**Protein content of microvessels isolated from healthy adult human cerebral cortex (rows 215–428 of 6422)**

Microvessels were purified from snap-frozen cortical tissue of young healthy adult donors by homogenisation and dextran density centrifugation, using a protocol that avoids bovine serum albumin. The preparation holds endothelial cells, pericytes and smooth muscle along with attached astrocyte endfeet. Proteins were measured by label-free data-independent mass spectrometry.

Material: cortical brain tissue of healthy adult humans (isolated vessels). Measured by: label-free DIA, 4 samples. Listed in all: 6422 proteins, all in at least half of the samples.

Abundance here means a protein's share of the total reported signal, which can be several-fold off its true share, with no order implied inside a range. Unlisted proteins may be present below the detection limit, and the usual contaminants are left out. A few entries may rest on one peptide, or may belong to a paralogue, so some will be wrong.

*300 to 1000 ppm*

| gene | protein id | name |
| --- | --- | --- |
| ACAA2 | P42765 | 3-ketoacyl-CoA thiolase, mitochondrial |
| ACADVL | P49748 | Very long-chain specific acyl-CoA dehydrogenase, mitochondrial |
| ACSL3 | O95573 | Fatty acid CoA ligase Acsl3 |
| AGRN | O00468 | Agrin |
| AK3 | Q9UIJ7 | GTP:AMP phosphotransferase AK3, mitochondrial |
| ALDH9A1 | P49189 | 4-trimethylaminobutyraldehyde dehydrogenase |
| ALPL | P05186 | Alkaline phosphatase, tissue-nonspecific isozyme |
| ANPEP | P15144 | Aminopeptidase N |
| ANXA1 | P04083 | Annexin A1 |
| AP2A1 | O95782 | AP-2 complex subunit alpha-1 |
| APMAP | Q9HDC9 | Adipocyte plasma membrane-associated protein |
| APOA1 | P02647 | Apolipoprotein A-I |
| APOD | P05090 | Apolipoprotein D |
| ATP1B1 | P05026 | Sodium/potassium-transporting ATPase subunit beta-1 |
| ATP1B2 | P14415 | Sodium/potassium-transporting ATPase subunit beta-2 |
| ATP2B4 | P23634 | Plasma membrane calcium-transporting ATPase 4 |
| ATP5F1C | P36542 | ATP synthase F(1) complex subunit gamma, mitochondrial |
| ATP5IF1 | Q9UII2 | ATPase inhibitor, mitochondrial |
| ATP6V1A | P38606 | V-type proton ATPase catalytic subunit A |
| BCAN | Q96GW7 | Brevican core protein |
| BCAP31 | P51572 | B-cell receptor-associated protein 31 |
| C1QBP | Q07021 | Complement component 1 Q subcomponent-binding protein, mitochondrial |
| CAPZA2 | P47755 | F-actin-capping protein subunit alpha-2 |
| CAV1 | Q03135 | Caveolin-1 |
| CCT2 | P78371 | T-complex protein 1 subunit beta |
| CCT3 | P49368 | T-complex protein 1 subunit gamma |
| CCT4 | P50991 | T-complex protein 1 subunit delta |
| CCT5 | P48643 | T-complex protein 1 subunit epsilon |
| CCT6A | P40227 | T-complex protein 1 subunit zeta |
| CCT7 | Q99832 | T-complex protein 1 subunit eta |
| CCT8 | P50990 | T-complex protein 1 subunit theta |
| CD47 | Q08722 | Leukocyte surface antigen CD47 |
| CD81 | P60033 | CD81 antigen |
| CDS2 | O95674 | Phosphatidate cytidylyltransferase 2 |
| CFL1 | P23528 | Cofilin-1 |
| CLU | P10909 | Clusterin |
| CNTN1 | Q12860 | Contactin-1 |
| COLEC12 | Q5KU26 | Collectin-12 |
| CPT1A | P50416 | Carnitine O-palmitoyltransferase 1, liver isoform |
| CYCS | P99999 | Cytochrome c |
| DECR1 | Q16698 | 2,4-dienoyl-CoA reductase [(3E)-enoyl-CoA-producing], mitochondrial |
| DHRS7 | Q9Y394 | Dehydrogenase/reductase SDR family member 7 |
| DNAH8 | Q96JB1 | Dynein axonemal heavy chain 8 |
| DPYSL5 | Q9BPU6 | Dihydropyrimidinase-related protein 5 |
| DSP | P15924 | Desmoplakin |
| DYNC1H1 | Q14204 | Cytoplasmic dynein 1 heavy chain 1 |
| ECI1 | P42126 | Enoyl-CoA delta isomerase 1, mitochondrial |
| EEF1A1/EEF1A1P5 | P68104 | Elongation factor 1-alpha 1 |
| EEF1G | P26641 | Elongation factor 1-gamma |
| EEF2 | P13639 | Elongation factor 2 |
| ELAVL1 | Q15717 | ELAV-like protein 1 |
| ELAVL3 | Q14576 | ELAV-like protein 3 |
| ENDOD1 | O94919 | Endonuclease domain-containing 1 protein |
| EPB41L3 | Q9Y2J2 | Band 4.1-like protein 3 |
| ERLIN2 | O94905 | Erlin-2 |
| ESYT1 | Q9BSJ8 | Extended synaptotagmin-1 |
| ESYT2 | A0FGR8 | Extended synaptotagmin-2 |
| ETFB | P38117 | Electron transfer flavoprotein subunit beta |
| EZR | P15311 | Ezrin |
| FERMT2 | Q96AC1 | Fermitin family homolog 2 |
| FKBP2 | P26885 | Peptidyl-prolyl cis-trans isomerase FKBP2 |
| FLNB | O75369 | Filamin-B |
| FLOT1 | O75955 | Flotillin-1 |
| FTH1 | P02794 | Ferritin heavy chain |
| GATD3 | P0DPI2 | Glutamine amidotransferase-like class 1 domain-containing protein 3, mitochondrial |
| GDI1 | P31150 | Rab GDP dissociation inhibitor alpha |
| GIMAP1 | Q8WWP7 | GTPase IMAP family member 1 |
| GNAI1 | P63096 | Guanine nucleotide-binding protein G(i) subunit alpha-1 |
| GNAS | Q5JWF2 | Guanine nucleotide-binding protein G(s) subunit alpha isoforms XLas |
| GPD1L | Q8N335 | Glycerol-3-phosphate dehydrogenase 1-like protein |
| GPM6A | P51674 | Neuronal membrane glycoprotein M6-a |
| HMGCL | P35914 | Hydroxymethylglutaryl-CoA lyase, mitochondrial |
| HNRNPH3 | P31942 | Heterogeneous nuclear ribonucleoprotein H3 |
| HNRNPK | P61978 | Heterogeneous nuclear ribonucleoprotein K |
| HNRNPR | O43390 | Heterogeneous nuclear ribonucleoprotein R |
| HP | P00738 | Haptoglobin |
| HSPA12B | Q96MM6 | Heat shock 70 kDa protein 12B |
| HSPE1 | P61604 | 10 kDa heat shock protein, mitochondrial |
| IARS2 | Q9NSE4 | Isoleucine--tRNA ligase, mitochondrial |
| IDH2 | P48735 | Isocitrate dehydrogenase [NADP], mitochondrial |
| IDH3A | P50213 | Isocitrate dehydrogenase [NAD] subunit alpha, mitochondrial |
| IGHG1 | P01857 | Immunoglobulin heavy constant gamma 1 |
| IGKC | P01834 | Immunoglobulin kappa constant |
| ILF2 | Q12905 | Interleukin enhancer-binding factor 2 |
| INA | Q16352 | Alpha-internexin |
| ITGA6 | P23229 | Integrin alpha-6 |
| KCTD12 | Q96CX2 | BTB/POZ domain-containing protein KCTD12 |
| KIAA1755 | Q5JYT7 | Uncharacterized protein KIAA1755 |
| KPNB1 | Q14974 | Importin subunit beta-1 |
| LAMA2 | P24043 | Laminin subunit alpha-2 |
| LAMB2 | P55268 | Laminin subunit beta-2 |
| LAMP1 | P11279 | Lysosome-associated membrane glycoprotein 1 |
| LDHA | P00338 | L-lactate dehydrogenase A chain |
| LDHB | P07195 | L-lactate dehydrogenase B chain |
| LEMD2 | Q8NC56 | LEM domain-containing protein 2 |
| LGALS3BP | Q08380 | Galectin-3-binding protein |
| LMAN2 | Q12907 | Vesicular integral-membrane protein VIP36 |
| MAP1A | P78559 | Microtubule-associated protein 1A |
| MCAM | P43121 | Cell surface glycoprotein MUC18 |
| MDH1 | P40925 | Malate dehydrogenase, cytoplasmic |
| MECP2 | P51608 | Methyl-CpG-binding protein 2 |
| MELTF | P08582 | Melanotransferrin |
| MOG | Q16653 | Myelin-oligodendrocyte glycoprotein |
| MTARC2 | Q969Z3 | Mitochondrial amidoxime reducing component 2 |
| MYDGF | Q969H8 | Myeloid-derived growth factor |
| MYEF2 | Q9P2K5 | Myelin expression factor 2 |
| MYL12B/MYL12A | O14950 | Myosin regulatory light chain 12B |
| NCAM1 | P13591 | Neural cell adhesion molecule 1 |
| NCEH1 | Q6PIU2 | Neutral cholesterol ester hydrolase 1 |
| NDUFS1 | P28331 | NADH-ubiquinone oxidoreductase 75 kDa subunit, mitochondrial |
| NDUFV2 | P19404 | NADH dehydrogenase [ubiquinone] flavoprotein 2, mitochondrial |
| NEFL | P07196 | Neurofilament light polypeptide |
| NEFM | P07197 | Neurofilament medium polypeptide |
| NHERF2 | Q15599 | Na(+)/H(+) exchange regulatory cofactor NHE-RF2 |
| NID1 | P14543 | Nidogen-1 |
| NIPSNAP2 | O75323 | Protein NipSnap homolog 2 |
| NNT | Q13423 | NAD(P) transhydrogenase, mitochondrial |
| PARK7 | Q99497 | Parkinson disease protein 7 |
| PCYOX1 | Q9UHG3 | Prenylcysteine oxidase 1 |
| PDHB | P11177 | Pyruvate dehydrogenase E1 component subunit beta, mitochondrial |
| PDIA4 | P13667 | Protein disulfide-isomerase A4 |
| PDIA6 | Q15084 | Protein disulfide-isomerase A6 |
| PEBP1 | P30086 | Phosphatidylethanolamine-binding protein 1 |
| PECAM1 | P16284 | Platelet endothelial cell adhesion molecule |
| PHB1 | P35232 | Prohibitin 1 |
| PML | P29590 | Protein PML |
| PON2 | Q15165 | Serum paraoxonase/arylesterase 2 |
| PPIA | P62937 | Peptidyl-prolyl cis-trans isomerase A |
| PRKCSH | P14314 | Glucosidase 2 subunit beta |
| PRXL2A | Q9BRX8 | Peroxiredoxin-like 2A |
| PTGDS | P41222 | Prostaglandin-H2 D-isomerase |
| QDPR | P09417 | Dihydropteridine reductase |
| RAB10 | P61026 | Ras-related protein Rab-10 |
| RAB11B | Q15907 | Ras-related protein Rab-11B |
| RAB2A | P61019 | Ras-related protein Rab-2A |
| RAB3A | P20336 | Ras-related protein Rab-3A |
| RAB5B | P61020 | Ras-related protein Rab-5B |
| RAB7A | P51149 | Ras-related protein Rab-7a |
| RAC1 | P63000 | Ras-related C3 botulinum toxin substrate 1 |
| RACK1 | P63244 | Small ribosomal subunit protein RACK1 |
| RALA | P11233 | Ras-related protein Ral-A |
| RALY | Q9UKM9 | RNA-binding protein Raly |
| RBMX | P38159 | RNA-binding motif protein, X chromosome |
| RHOA | P61586 | Transforming protein RhoA |
| RPL10A | P62906 | Large ribosomal subunit protein uL1 |
| RPL11 | P62913 | Large ribosomal subunit protein uL5 |
| RPL13 | P26373 | Large ribosomal subunit protein eL13 |
| RPL22 | P35268 | Large ribosomal subunit protein eL22 |
| RPL7 | P18124 | Large ribosomal subunit protein uL30 |
| RPL8 | P62917 | Large ribosomal subunit protein uL2 |
| RPN1 | P04843 | Dolichyl-diphosphooligosaccharide--protein glycosyltransferase subunit 1 |
| RPS13 | P62277 | Small ribosomal subunit protein uS15 |
| RPS15A | P62244 | Small ribosomal subunit protein uS8 |
| RPS16 | P62249 | Small ribosomal subunit protein uS9 |
| RPS18 | P62269 | Small ribosomal subunit protein uS13 |
| RPS3 | P23396 | Small ribosomal subunit protein uS3 |
| RPS3A | P61247 | Small ribosomal subunit protein eS1 |
| RPS5 | P46782 | Small ribosomal subunit protein uS7 |
| RPS9 | P46781 | Small ribosomal subunit protein uS4 |
| RPSA | P08865 | Small ribosomal subunit protein uS2 |
| S100A10 | P60903 | Protein S100-A10 |
| SACM1L | Q9NTJ5 | Phosphatidylinositol-3-phosphatase SAC1 |
| SCARB2 | Q14108 | Lysosome membrane protein 2 |
| SEPTIN2 | Q15019 | Septin-2 |
| SEPTIN5 | Q99719 | Septin-5 |
| SEPTIN7 | Q16181 | Septin-7 |
| SF3B1 | O75533 | Splicing factor 3B subunit 1 |
| SF3B3 | Q15393 | Splicing factor 3B subunit 3 |
| SFPQ | P23246 | Splicing factor, proline- and glutamine-rich |
| SLC25A1 | P53007 | Tricarboxylate transport protein, mitochondrial |
| SLC25A12 | O75746 | Electrogenic aspartate/glutamate antiporter SLC25A12, mitochondrial |
| SLC25A4 | P12235 | ADP/ATP translocase 1 |
| SLC25A5 | P05141 | ADP/ATP translocase 2 |
| SOD1 | P00441 | Superoxide dismutase [Cu-Zn] |
| SOD2 | P04179 | Superoxide dismutase [Mn], mitochondrial |
| SORBS2 | O94875 | Sorbin and SH3 domain-containing protein 2 |
| SRI | P30626 | Sorcin |
| SRSF2 | Q01130 | Serine/arginine-rich splicing factor 2 |
| SUCLG1 | P53597 | Succinate--CoA ligase [ADP/GDP-forming] subunit alpha, mitochondrial |
| SUCLG2 | Q96I99 | Succinate--CoA ligase [GDP-forming] subunit beta, mitochondrial |
| SUSD2 | Q9UGT4 | Sushi domain-containing protein 2 |
| SYN1 | P17600 | Synapsin-1 |
| TAGLN2 | P37802 | Transgelin-2 |
| TAGLN3 | Q9UI15 | Transgelin-3 |
| TAPBP | O15533 | Tapasin |
| TCP1 | P17987 | T-complex protein 1 subunit alpha |
| TECR | Q9NZ01 | Very-long-chain enoyl-CoA reductase |
| TF | P02787 | Serotransferrin |
| THY1 | P04216 | Thy-1 membrane glycoprotein |
| TMED10 | P49755 | Transmembrane emp24 domain-containing protein 10 |
| TMED7 | Q9Y3B3 | Transmembrane emp24 domain-containing protein 7 |
| TMED9 | Q9BVK6 | Transmembrane emp24 domain-containing protein 9 |
| TMEM30A | Q9NV96 | Cell cycle control protein 50A |
| TMEM43 | Q9BTV4 | Transmembrane protein 43 |
| TMX1 | Q9H3N1 | Thioredoxin-related transmembrane protein 1 |
| TMX4 | Q9H1E5 | Thioredoxin-related transmembrane protein 4 |
| TNR | Q92752 | Tenascin-R |
| TPM1 | P09493 | Tropomyosin alpha-1 chain |
| TRA2B | P62995 | Transformer-2 protein homolog beta |
| TUBB | P07437 | Tubulin beta chain |
| TUBB2A | Q13885 | Tubulin beta-2A chain |
| TUBB3 | Q13509 | Tubulin beta-3 chain |
| TXN | P10599 | Thioredoxin |
| UGGT1 | Q9NYU2 | UDP-glucose:glycoprotein glucosyltransferase 1 |
| VAPB | O95292 | Vesicle-associated membrane protein-associated protein B/C |
| VAT1 | Q99536 | Synaptic vesicle membrane protein VAT-1 homolog |
| VCAN | P13611 | Versican core protein |
| VCP | P55072 | Transitional endoplasmic reticulum ATPase |
| VDAC3 | Q9Y277 | Non-selective voltage-gated ion channel VDAC3 |
| WDR1 | O75083 | WD repeat-containing protein 1 |
| XRCC5 | P13010 | X-ray repair cross-complementing protein 5 |
| XRCC6 | P12956 | X-ray repair cross-complementing protein 6 |
| YWHAG | P61981 | 14-3-3 protein gamma |
| YWHAZ | P63104 | 14-3-3 protein zeta/delta |